## A0A3Q2U335 ADF-H domain-containing protein in Gallus gallus

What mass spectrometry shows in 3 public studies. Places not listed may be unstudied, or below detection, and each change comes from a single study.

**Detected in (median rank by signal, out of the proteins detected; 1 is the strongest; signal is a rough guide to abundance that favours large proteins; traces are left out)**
* midbrain	no. 1400 of 5800 (1 study)
* chondrogenic micromass culture	no. 1800 of 5900 (1 study)
* bursa of Fabricius (Gallus gallus with Reticuloendotheliosis virus)	no. 1800 of 5600 (1 study)